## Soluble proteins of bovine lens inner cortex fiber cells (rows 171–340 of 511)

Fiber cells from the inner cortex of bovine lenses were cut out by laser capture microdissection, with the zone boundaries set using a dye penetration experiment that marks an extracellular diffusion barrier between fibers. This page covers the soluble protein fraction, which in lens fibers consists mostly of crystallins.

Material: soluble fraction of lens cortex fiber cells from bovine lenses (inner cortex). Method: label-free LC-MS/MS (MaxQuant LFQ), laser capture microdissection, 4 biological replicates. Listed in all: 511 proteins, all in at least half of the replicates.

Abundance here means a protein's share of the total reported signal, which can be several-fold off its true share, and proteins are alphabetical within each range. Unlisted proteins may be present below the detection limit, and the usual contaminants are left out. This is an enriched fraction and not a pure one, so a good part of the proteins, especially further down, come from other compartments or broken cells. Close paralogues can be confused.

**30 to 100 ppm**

| gene name | protein |
| --- | --- |
| CAPS | Calcyphosin |
| CCDC6 | Coiled-coil domain containing 6 |
| KPNA3 | Importin subunit alpha |
| LIM2 | Lens fiber membrane intrinsic protein |
| NDUFA11 | NADH dehydrogenase [ubiquinone] 1 alpha subcomplex subunit 11 |
| PSMD6 | 26S proteasome non-ATPase regulatory subunit 6 |
| QDPR | Dihydropteridine reductase |

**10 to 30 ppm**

| gene name | protein | known location |
| --- | --- | --- |
| ABLIM1 | Actin binding LIM protein 1 |  |
| ACTN4 | Alpha-actinin-4 | nucleus and cytoplasm |
| ACTR1A | Actin related protein 1A |  |
| ADIRF | Adipogenesis regulatory factor |  |
| ANXA4 | Annexin A4 | zymogen granule membrane |
| ANXA5 | Annexin A5 |  |
| ATIC | Bifunctional purine biosynthesis protein ATIC | cytoplasm and cytosol |
| ATP5PB | ATP synthase peripheral stalk subunit b, mitochondrial | mitochondrion |
| BLVRB | Flavin reductase (NADPH) | cytoplasm |
| CAND1 | Cullin-associated NEDD8-dissociated protein 1 | cytoplasm and nucleus |
| CAP1 | Adenylyl cyclase-associated protein 1 | cell membrane |
| CAP2 | Adenylyl cyclase-associated protein |  |
| CAPZA1 | F-actin-capping protein subunit alpha-1 | cytoplasm and cytoskeleton |
| CAPZB | F-actin-capping protein subunit beta | cytoplasm and cytoskeleton |
| CAST | Calpastatin |  |
| CCT3 | T-complex protein 1 subunit gamma | cytoplasm |
| CCT4 | T-complex protein 1 subunit delta | cytoplasm and melanosome |
| CCT5 | CCT-epsilon |  |
| CCT6A | T-complex protein 1 subunit zeta | cytoplasm |
| CCT7 | T-complex protein 1 subunit eta | cytoplasm |
| CCT8 | T-complex protein 1 subunit theta | cytoplasm and cytoskeleton |
| CDC42 | Cell division control protein 42 homolog | cell membrane and midbody |
| CFL2 | Cofilin-2 | nucleus and cytoplasm |
| CNDP2 | Cytosolic non-specific dipeptidase | cytoplasm |
| CORO1B | Coronin |  |
| CSE1L | Exportin-2 | cytoplasm and nucleus |
| CSRP1 | Cysteine and glycine-rich protein 1 | nucleus |
| CTNNB1 | Catenin beta-1 | cytoplasm and nucleus |
| DARS1 | Aspartate--tRNA ligase, cytoplasmic | cytoplasm |
| DDB1 | DNA damage-binding protein 1 | cytoplasm and nucleus |
| DYNC1H1 | Dynein cytoplasmic 1 heavy chain 1 |  |
| EEF1D | Elongation factor 1-delta |  |
| EIF2S1 | Eukaryotic translation initiation factor 2 subunit 1 | cytoplasm and stress granule |
| EIF5A | Eukaryotic translation initiation factor 5A-1 | cytoplasm and nucleus |
| EPB41L1 | Erythrocyte membrane protein band 4.1 like 1 |  |
| EPB41L2 | Erythrocyte membrane protein band 4.1 like 2 |  |
| FAH | Fumarylacetoacetase |  |
| FAM114A1 | Protein FAM114A2 |  |
| FDPS | Farnesyl pyrophosphate synthase | cytoplasm |
| GJA3 | Gap junction alpha-3 protein | cell membrane and cell junction |
| GJA8 | Gap junction protein |  |
| GLOD4 | Glyoxalase domain-containing protein 4 |  |
| GLRX3 | Glutaredoxin-3 | cytoplasm and cytosol |
| GNB1 | Guanine nucleotide-binding protein G(I)/G(S)/G(T) subunit beta-1 |  |
| GPX4 | Phospholipid hydroperoxide glutathione peroxidase | mitochondrion and cytoplasm |
| GSTA4 | Glutathione S-transferase A4 | cytoplasm |
| HAGH | Hydroxyacylglutathione hydrolase, mitochondrial | mitochondrion and cytoplasm |
| HSPA1A/HSPA1B | Heat shock 70 kDa protein 1A | cytoplasm and nucleus |
| KPNA4 | Importin subunit alpha |  |
| LOC100295687 | Glutathione transferase |  |
| MACF1 | Microtubule actin crosslinking factor 1 |  |
| MAP4 | Microtubule-associated protein 4 | cytoplasm and cytoskeleton |
| MAP7 | Microtubule associated protein 7 |  |
| MGARP | Protein MGARP | mitochondrion |
| MT2A/MT1A/MT1 | Metallothionein-2 |  |
| NAP1L1 | Nucleosome assembly protein 1-like 1 | nucleus and melanosome |
| NME2 | Nucleoside diphosphate kinase B | cytoplasm and cell projection |
| NSFL1C | NSFL1 cofactor p47 | nucleus and Golgi |
| NUDT16L1 | Nudix (Nucleoside diphosphate linked moiety X)-type motif 16-like 1 |  |
| PCBP1 | Poly(rC)-binding protein 1 | nucleus and cytoplasm |
| PDCD5 | Programmed cell death protein 5 |  |
| PGM3 | Phosphoacetylglucosamine mutase |  |
| PHPT1 | 14 kDa phosphohistidine phosphatase | cytoplasm |
| PIN1 | Peptidyl-prolyl cis-trans isomerase NIMA-interacting 1 | nucleus and cytoplasm |
| PNP | Purine nucleoside phosphorylase | cytoplasm |
| PPP2R1A | Serine/threonine-protein phosphatase 2A 65 kDa regulatory subunit A alpha isoform | cytoplasm and nucleus |
| PRPS1 | Ribose-phosphate pyrophosphokinase 1 |  |
| PRX | Periaxin | nucleus and cytoplasm |
| PSMA1 | Proteasome subunit alpha type-1 | cytoplasm and nucleus |
| PSMA3 | Proteasome subunit alpha type-3 | cytoplasm and nucleus |
| PSMA5 | Proteasome subunit alpha type-5 | cytoplasm and nucleus |
| PSMA6 | Proteasome subunit alpha type-6 | cytoplasm and nucleus |
| PSMB4 | Proteasome subunit beta type-4 | cytoplasm and nucleus |
| PSMB5 | Proteasome subunit beta type-5 | cytoplasm and nucleus |
| PSMC3 | Proteasome 26S subunit, ATPase 3 |  |
| PTGR2 | Prostaglandin reductase 2 | cytoplasm |
| PTPA | Serine/threonine-protein phosphatase 2A activator | cytoplasm and nucleus |
| PYCR3 | Pyrroline-5-carboxylate reductase 3 | cytoplasm |
| RAB6B | Ras-related protein Rab-6B | Golgi and endoplasmic reticulum |
| RACK1 | Small ribosomal subunit protein RACK1 | cell membrane and cytoplasm |
| RAD23A | UV excision repair protein RAD23 homolog A | nucleus |
| RCAN2 | Calcipressin-2 |  |
| SORBS1 | Sorbin and SH3 domain containing 1 |  |
| TBCB | Tubulin-folding cofactor B | cytoplasm and cytoskeleton |
| TFG | TFG protein |  |
| TMSB4 | Thymosin beta-4 | cytoplasm and cytoskeleton |
| TPM3 | Tropomyosin alpha-3 chain | cytoplasm and cytoskeleton |
| TXNL1 | Thioredoxin like 1 |  |
| UBA1 | Ubiquitin-like modifier-activating enzyme 1 | cytoplasm and mitochondrion |
| UBE2D3 | Ubiquitin-conjugating enzyme E2 D3 | cell membrane and endosome membrane |
| UBE2N | Ubiquitin-conjugating enzyme E2 N |  |
| UCHL3 | Ubiquitin carboxyl-terminal hydrolase isozyme L3 | cytoplasm |
| UPP1 | Uridine phosphorylase |  |
| VAT1 | Vesicle amine transport 1 |  |
| VBP1 | Prefoldin subunit 3 | cytoplasm and nucleus |
| WDR1 | WD repeat-containing protein 1 | cytoplasm and cytoskeleton |
| YWHAB | 14-3-3 protein beta/alpha | cytoplasm and melanosome |
| YWHAQ | 14-3-3 protein theta | cytoplasm |

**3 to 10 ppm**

| symbol | protein | known location |
| --- | --- | --- |
| A0A3Q1M115 | Uncharacterized protein |  |
| ACTR2 | Actin-related protein 2 | cytoplasm and cytoskeleton |
| ACTR3 | Actin-related protein 3 | cytoplasm and cytoskeleton |
| ADSS1 | Adenylosuccinate synthetase isozyme 1 | cytoplasm |
| ARPC1A | Actin-related protein 2/3 complex subunit 1A | cytoplasm and cytoskeleton |
| ARVCF | ARVCF delta catenin family member |  |
| CAPRIN2 | Caprin family member 2 |  |
| CBR1 | Carbonyl reductase [NADPH] 1 | cytoplasm |
| CDH2 | Cadherin-2 | cell membrane and sarcolemma |
| CLTB | Clathrin light chain B | cytoplasmic vesicle membrane and membrane |
| COMMD9 | COMM domain-containing protein 9 | nucleus and cytoplasmic vesicle |
| CTNNA2 | Alpha N-catenin |  |
| CYRIB | CYFIP-related Rac1 interactor B | membrane and mitochondrion |
| CZIB | CXXC motif containing zinc binding protein |  |
| DDAH2 | Putative hydrolase DDAH2 | cytoplasm and mitochondrion |
| DNAJA1 | DnaJ homolog subfamily A member 1 | membrane and cytoplasm |
| EIF3L | Eukaryotic translation initiation factor 3 subunit L | cytoplasm |
| EPPK1 | Uncharacterized protein |  |
| FKBP3 | Peptidyl-prolyl cis-trans isomerase FKBP3 | nucleus |
| GCLM | Glutamate--cysteine ligase regulatory subunit |  |
| HDHD2 | Haloacid dehalogenase-like hydrolase domain-containing protein 2 |  |
| HSDL1 | Inactive hydroxysteroid dehydrogenase-like protein 1 | mitochondrion |
| IPO7 | Importin 7 |  |
| ISOC1 | Isochorismatase domain-containing protein 1 |  |
| KIF5C | Kinesin-like protein |  |
| LYPLA1 | Acyl-protein thioesterase 1 | cytoplasm and cell membrane |
| MAPK1 | Mitogen-activated protein kinase 1 | nucleus and cytoplasm |
| MAPRE1 | Microtubule-associated protein RP/EB family member 1 | cytoplasm and cytoskeleton |
| MEMO1 | Protein MEMO1 |  |
| NCAM1 | Neural cell adhesion molecule 1 | cell membrane |
| NXN | Nucleoredoxin | cytoplasm and cytosol |
| OTUB1 | Ubiquitin thioesterase |  |
| PFDN5 | Prefoldin subunit 5 | nucleus |
| PGD | 6-phosphogluconate dehydrogenase, decarboxylating |  |
| PLS3 | Plastin-3 | cytoplasm |
| PPID | Peptidyl-prolyl cis-trans isomerase D | cytoplasm and nucleus |
| PSMA2 | Proteasome subunit alpha type-2 | cytoplasm and nucleus |
| PSMA4 | Proteasome subunit alpha type-4 | cytoplasm and nucleus |
| PSMA7 | Proteasome subunit alpha type-7 | cytoplasm and nucleus |
| PSMB1 | Proteasome subunit beta type-1 | cytoplasm and nucleus |
| PSMB3 | Proteasome subunit beta type-3 | cytoplasm and nucleus |
| PSMB6 | Proteasome subunit beta type-6 | cytoplasm and nucleus |
| PSMB7 | Proteasome subunit beta type-7 | cytoplasm and nucleus |
| PSMC6 | 26S proteasome regulatory subunit 10B | cytoplasm and nucleus |
| PSMD2 | 26S proteasome non-ATPase regulatory subunit 2 |  |
| PSMD3 | 26S proteasome non-ATPase regulatory subunit 3 |  |
| RAB11A/RAB11B/RAB25 | Ras-related protein Rab-11A | cell membrane and endosome membrane |
| RAB1B | Ras-related protein Rab-1B | cytoplasm and membrane |
| RAC1/RAC2 | Ras-related C3 botulinum toxin substrate 1 | cell membrane and melanosome |
| RANBP1 | Ran-specific GTPase-activating protein |  |
| RAP1A/RAP1B | Ras-related protein Rap-1A | cell membrane and cytoplasm |
| SARS1 | Serine--tRNA ligase, cytoplasmic | cytoplasm and nucleus |
| SERPINB6 | Serpin B6 | cytoplasm |
| SMCO3 | Single-pass membrane protein with coiled-coil domains 3 |  |
| SMYD5 | SMYD family member 5 |  |
| SPR | Sepiapterin reductase | cytoplasm |
| TALDO1 | Transaldolase | cytoplasm |
| TARS1 | Threonine--tRNA ligase 1, cytoplasmic | cytoplasm |
| TGM2 | Protein-glutamine gamma-glutamyltransferase 2 | cytoplasm and cytosol |
| TJP1 | Tight junction protein 1 |  |
| TOM1 | Target of myb1 membrane trafficking protein |  |
| TTC1 | Tetratricopeptide repeat protein 1 |  |
| TUBB4A | Tubulin beta-4A chain | cytoplasm and cytoskeleton |
| UGP2 | UTP--glucose-1-phosphate uridylyltransferase | cytoplasm |
| USP5 | Ubiquitin carboxyl-terminal hydrolase |  |